atp1-a2 ATP synthase subunit alpha, Zea mays

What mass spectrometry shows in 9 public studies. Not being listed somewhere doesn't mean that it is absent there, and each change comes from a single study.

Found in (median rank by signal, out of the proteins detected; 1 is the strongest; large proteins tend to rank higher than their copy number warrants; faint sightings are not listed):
root | #21 of 2200 (3 studies, 14 to 23)
root (Zea mays with Herbaspirillum seropedicae) | #38 of 1000 (1 study)
leaf | #210 of 1500 (2 studies, 180 to 230)
embryo | #320 of 1700 (1 study)
callus | #300 of 1400 (1 study)

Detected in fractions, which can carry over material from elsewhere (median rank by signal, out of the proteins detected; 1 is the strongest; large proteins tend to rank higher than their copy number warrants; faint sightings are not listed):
leaf, depleted of abundant proteins | #64 of 2100 (1 study)
root, soluble fraction | #120 of 1100 (1 study)

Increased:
mature zygotic embryos of maize Tuxpeño VS-535 vs immature zygotic embryos of maize Tuxpeño VS-535; mature embryo vs immature embryo: 1.6× (n=3)

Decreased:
callus induced in culture from mature zygotic embryos of maize Tuxpeño VS-535 vs mature zygotic embryos of maize Tuxpeño VS-535; callus induced from mature embryo (one month) vs mature embryo: 3.8× (n=3)